# Staphylococcus aureus BPH2760 proteome in pooled human serum versus RPMI 1640

Cells of the clinical isolate Staphylococcus aureus BPH2760 were grown overnight in brain heart infusion broth. They were then incubated for 2 h either in pooled human serum from many donors or in RPMI 1640 medium, to mimic the transition into the bloodstream. Serum differs from the medium in its host nutrients and immune components, and in keeping free iron very low by binding it to transferrin. Human proteins were removed from the search library, so only bacterial proteins are reported.

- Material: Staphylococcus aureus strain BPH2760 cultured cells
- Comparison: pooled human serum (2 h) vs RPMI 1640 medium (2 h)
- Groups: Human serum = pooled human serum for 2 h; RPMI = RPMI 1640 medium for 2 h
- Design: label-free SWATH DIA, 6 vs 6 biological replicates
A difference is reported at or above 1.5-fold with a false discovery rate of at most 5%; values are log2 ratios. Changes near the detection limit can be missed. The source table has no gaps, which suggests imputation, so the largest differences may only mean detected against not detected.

Of 1019 proteins compared, 63 were higher and 43 lower in “Human serum” than in “RPMI”.

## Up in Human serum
gene name	protein	log2 ratio	same direction in
fib	Fibrinogen-binding protein	+4.0	6/6
isdA	Iron-regulated surface determinant protein A	+3.7	6/6
isdB	Iron-regulated surface determinant protein B	+3.5	6/6
dinG	3'-5' exonuclease DinG	+3.0	6/6
SACOL0714	GNAT family N-acetyltransferase	+2.8	5/6
fnbA	Fibronectin-binding protein A	+2.6	6/6
sirA	staphyloferrin B ABC transporter substrate-binding protein SirA	+2.4	6/6
sbi	Immunoglobulin-binding protein Sbi	+2.4	6/6
gapA2	Glyceraldehyde-3-phosphate dehydrogenase 2	+2.4	6/6
SACOL2010	iron-hydroxamate ABC transporter substrate-binding protein	+2.3	6/6
SACOL2412	penicillin-hydrolyzing class A beta-lactamase BlaZ	+2.3	6/6
SACOL2476	staphylopine-dependent metal ABC transporter substrate-binding protein CntA	+2.3	6/6
SACOL2167	iron citrate ABC transporter substrate-binding protein	+2.3	6/6
SACOL1164	fibrinogen-binding protein	+2.2	6/6
SACOL0799	siderophore ABC transporter substrate-binding protein	+2.1	6/6
SACOL0178	PTS system MurNAc-GlcNAc-specific EIIBC component	+2.0	6/6
nanA	N-acetylneuraminate lyase	+1.9	6/6
SACOL0798	ABC transporter ATP-binding protein	+1.9	6/6
fnbB	fibronectin-binding protein FnbB	+1.8	6/6
SACOL1040	ABC transporter ATP-binding protein	+1.8	6/6
SACOL0506	methionine ABC transporter substrate-binding protein	+1.7	6/6
rocA	1-pyrroline-5-carboxylate dehydrogenase	+1.7	6/6
SACOL0398	lipoate--protein ligase	+1.7	6/6
gntR	GntR family transcriptional regulator	+1.6	6/6
gcvH	Glycine cleavage system H protein	+1.6	5/6
isdG	Heme oxygenase (staphylobilin-producing) 1	+1.6	6/6
ruvB	Holliday junction branch migration complex subunit RuvB	+1.5	5/6
isdI	Heme oxygenase (staphylobilin-producing) 2	+1.5	6/6
SACOL0874	nitroreductase	+1.4	6/6
SACOL0198	sugar phosphate isomerase/epimerase	+1.4	6/6
SACOL1791	DNA translocase FtsK	+1.4	6/6
SACOL1915	amino acid ABC transporter ATP-binding protein	+1.4	6/6
msrA	Peptide methionine sulfoxide reductase MsrA	+1.4	6/6
putA	proline dehydrogenase	+1.3	6/6
dnaG	DNA primase	+1.2	6/6
SACOL2431	ABC transporter ATP-binding protein	+1.2	6/6
rimM	Ribosome maturation factor RimM	+1.1	6/6
ldh2	L-lactate dehydrogenase 2	+1.1	6/6
mtlA	PTS system mannitol-specific EIICB component	+1.1	6/6
pckA	Phosphoenolpyruvate carboxykinase (ATP)	+1.1	6/6
pflA	Pyruvate formate-lyase-activating enzyme	+1.0	6/6
SACOL2315	Uncharacterized protein	+0.9	6/6
SACOL2277	ferrichrome ABC transporter substrate-binding protein	+0.9	6/6
adh	Alcohol dehydrogenase	+0.9	6/6
rplT	Large ribosomal subunit protein bL20	+0.9	5/6
metE	5-methyltetrahydropteroyltriglutamate--homocysteine methyltransferase	+0.8	6/6
tagD	glycerol-3-phosphate cytidylyltransferase	+0.8	6/6
SACOL0455	DNA-binding protein	+0.8	6/6
rplO	Large ribosomal subunit protein uL15	+0.8	6/6
ptsH	Phosphocarrier protein HPr	+0.8	6/6
sasH	LPXTG cell wall anchor domain-containing protein	+0.8	6/6
crr	PTS system glucose-specific EIIA component	+0.7	6/6
bglA	6-phospho-beta-glucosidase	+0.7	6/6
hpf	Ribosome hibernation promotion factor	+0.7	6/6
SACOL1020	Putative phosphoesterase SACOL1020	+0.7	6/6
hemE	Uroporphyrinogen decarboxylase	+0.7	6/6
SACOL2381	DUF4889 domain-containing protein	+0.7	6/6
SACOL2169	staphyloferrin A synthetase SfaB	+0.7	6/6
walR	Transcriptional regulatory protein WalR	+0.6	6/6
pgcA	Phosphoglucomutase	+0.6	6/6
SACOL1500	zinc metallopeptidase	+0.6	6/6
SACOL2532	N-acetyltransferase	+0.6	6/6
SACOL1183	YfcC family protein	+0.6	6/6

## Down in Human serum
gene	protein	log2 ratio	same direction in
purD	Phosphoribosylamine--glycine ligase	-1.6	6/6
purH	Bifunctional purine biosynthesis protein PurH	-1.4	6/6
purN	Phosphoribosylglycinamide formyltransferase	-1.4	6/6
glpP	glycerol-3-phosphate responsive antiterminator	-1.3	6/6
purC	Phosphoribosylaminoimidazole-succinocarboxamide synthase	-1.3	6/6
fruK	1-phosphofructokinase	-1.2	6/6
rpmF	Large ribosomal subunit protein bL32	-1.2	6/6
SACOL1996	phenol-soluble modulin export ABC transporter ATP-binding protein PmtA	-1.2	6/6
purF	Amidophosphoribosyltransferase	-1.2	6/6
purQ	Phosphoribosylformylglycinamidine synthase subunit PurQ	-1.2	6/6
SACOL0089	oleate hydratase	-1.1	6/6
purM	Phosphoribosylformylglycinamidine cyclo-ligase	-1.1	6/6
glnA	Glutamine synthetase	-1.1	6/6
acnA	Aconitate hydratase A	-1.1	6/6
ftnA	Bacterial non-heme ferritin	-1.1	5/6
purL	Phosphoribosylformylglycinamidine synthase subunit PurL	-1.1	6/6
rpsU	Small ribosomal subunit protein bS21	-1.1	6/6
purK	N5-carboxyaminoimidazole ribonucleotide synthase	-1.0	6/6
lipA	Lipoyl synthase	-1.0	6/6
SACOL1994	phenol-soluble modulin export ABC transporter ATP-binding protein PmtC	-1.0	6/6
arcA	Arginine deiminase	-0.9	6/6
mutS2	Endonuclease MutS2	-0.9	6/6
sdhB	succinate dehydrogenase iron-sulfur subunit	-0.9	6/6
gltA	citrate synthase	-0.9	6/6
SACOL2609	glyoxalase/bleomycin resistance/extradiol dioxygenase family protein	-0.8	6/6
SACOL0879	DUF1963 domain-containing protein	-0.8	5/6
purE	5-(carboxyamino)imidazole ribonucleotide mutase	-0.8	6/6
SACOL2534	Putative NAD(P)H nitroreductase SACOL2534	-0.8	6/6
purB	Adenylosuccinate lyase	-0.8	6/6
pdhB	Pyruvate dehydrogenase E1 component subunit beta	-0.8	6/6
aldA2	aldehyde dehydrogenase	-0.7	6/6
SACOL2711	UPF0312 protein SACOL2711	-0.7	6/6
azoR	FMN-dependent NADH:quinone oxidoreductase	-0.7	6/6
pdhC	Dihydrolipoyllysine-residue acetyltransferase component of pyruvate dehydrogenase complex	-0.7	6/6
budA1	acetolactate decarboxylase	-0.7	6/6
icd	Isocitrate dehydrogenase [NADP]	-0.7	6/6
guaC	GMP reductase	-0.7	6/6
SACOL2131	DNA starvation/stationary phase protection protein	-0.7	6/6
rluB	rRNA pseudouridine synthase	-0.6	6/6
sarA	Transcriptional regulator SarA	-0.6	6/6
SACOL0157	DUF4242 domain-containing protein	-0.6	6/6
spoVG	Putative septation protein SpoVG	-0.6	6/6
rpsI	Small ribosomal subunit protein uS9	-0.6	5/6

The iron-regulated surface determinant system is among the most raised, including isdA, isdB and the haem oxygenases isdG and isdI. So are several siderophore and iron-complex ABC transporter binding proteins such as sirA, which fits the iron-poor conditions of serum. Host-binding surface proteins rise as well: the fibrinogen-binding protein fib, the fibronectin-binding proteins FnbA and FnbB, and the immunoglobulin-binding protein Sbi. Nearly every enzyme of de novo purine biosynthesis (purD, purH, purN, purC, purF, purQ, purM, purL, purK, purE, purB) falls, by about 1.7- to 3-fold.